Annexin (G3PY88) in Gasterosteus aculeatus

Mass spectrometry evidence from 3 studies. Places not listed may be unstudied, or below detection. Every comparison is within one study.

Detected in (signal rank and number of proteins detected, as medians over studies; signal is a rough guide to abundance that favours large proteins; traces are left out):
body cavity fluid: #44 of 150 (1 study)
body cavity fluid (Gasterosteus aculeatus with Schistocephalus solidus): #56 of 180 (1 study)
liver: #220 of 710 (1 study)
gill: #630 of 1200 (1 study)